Title: Arabidopsis thaliana Peter Pan-like protein (PPAN) [Q9ASU7]

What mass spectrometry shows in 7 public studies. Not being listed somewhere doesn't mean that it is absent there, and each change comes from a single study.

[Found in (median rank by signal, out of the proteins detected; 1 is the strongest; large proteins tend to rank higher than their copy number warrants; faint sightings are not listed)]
• mature pollen | #2500 of 3700 (1 study)
• seedling | #4000 of 6100 (1 study)
• whole plant | #6500 of 10000 (1 study)

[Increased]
• ciaf1-1 mutant vs wild type Col-0, in leaves of mature rosette of Arabidopsis thaliana: 1.3-fold (n=2)

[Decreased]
• nitrogen starvation vs control with nitrogen, in Arabidopsis thaliana Col-0 plants: 3.6-fold (n=4)
• nitrogen starvation vs control with nitrogen, in atg8 nine-gene mutant, in Arabidopsis thaliana plants: 4.7-fold (n=4)

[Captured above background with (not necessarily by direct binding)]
• SPL-GFP anti-GFP pull-down vs input, in anti-GFP pull-downs from nuclear extracts of induced inflorescences of Arabidopsis thaliana pSPL:SPL-GFP pAP1:AP1-GR ap1 cal plants at 9 days after induction vs nuclear extracts of induced inflorescences of Arabidopsis thaliana pSPL:SPL-GFP pAP1:AP1-GR ap1 cal plants at 9 days after induction: 4.8-fold (n=4)
• VRN1-FLAG line #24 IP vs IP in wild type without the transgene, in anti-FLAG immunoprecipitates from crosslinked nuclei of Arabidopsis thaliana seedlings: 14-fold (n=2)
• VRN1-FLAG line #37 IP vs IP in wild type without the transgene, in anti-FLAG immunoprecipitates from crosslinked nuclei of Arabidopsis thaliana seedlings: 24-fold (n=2)